Selected phospholipids and acylcarnitines in BMP2-treated mouse articular chondrocytes (reversed-phase QTOF, positive mode)

Articular chondrocytes from femoral heads of 3-week-old C57BL/6J mice were cultured with BMP2, part of a model of imbalanced TGF-β/BMP signalling in osteoarthritis. A lipid profile was measured in the cells. It included phosphatidylcholines, lysophospholipids and long-chain acylcarnitines, the carnitine esters that carry fatty acids into mitochondria for oxidation.

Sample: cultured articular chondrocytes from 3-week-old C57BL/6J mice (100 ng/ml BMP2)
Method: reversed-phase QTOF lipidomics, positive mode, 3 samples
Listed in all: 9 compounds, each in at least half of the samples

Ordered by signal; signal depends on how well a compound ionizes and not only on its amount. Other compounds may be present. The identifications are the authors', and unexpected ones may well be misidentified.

PC 36:4
PC 16:0_18:1
CAR 18:1
PC 36:3
CAR 18:0
LPC 16:0
LPC 18:0
LPE 18:0
LPE 16:0

Both stearoyl and oleoyl carnitine are detected.